## C3 and PZP-like, alpha-2-macroglobulin domain containing 8 (Mug6) in Rattus norvegicus

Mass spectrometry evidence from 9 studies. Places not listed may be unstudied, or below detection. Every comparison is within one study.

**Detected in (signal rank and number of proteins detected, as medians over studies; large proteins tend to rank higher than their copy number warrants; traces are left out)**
* blood plasma  rank 6 of 670 (2 studies, 3 to 9)
* lung  rank 190 of 5100 (1 study)
* blood  rank 220 of 1400 (1 study)
* cerebrospinal fluid  rank 280 of 480 (1 study)
* kidney  rank 1100 of 6200 (2 studies, 1100 to 1200)
* skeletal muscle  rank 970 of 3400 (1 study)
* liver  rank 1300 of 3500 (3 studies, 790 to 1300)
* testis  rank 1800 of 4400 (2 studies, 1700 to 1900)
* trigeminal ganglion  rank 3100 of 4800 (1 study)

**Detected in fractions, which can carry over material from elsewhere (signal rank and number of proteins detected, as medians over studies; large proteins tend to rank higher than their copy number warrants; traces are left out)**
* liver, microsomes  rank 380 of 5400 (1 study)

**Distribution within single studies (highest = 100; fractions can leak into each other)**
* lung 100, skeletal muscle 17, kidney 17, testis 8

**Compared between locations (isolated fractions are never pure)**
* defect callus with scaffold vs contralateral bone, non-diabetic rats, 21 days — femoral bone tissue of rats — 1.4× higher (n=4)
* lung vs kidney — Rattus norvegicus — 5.4× higher (n=4)
* testis vs kidney — Rattus norvegicus — 1.9× lower (n=4)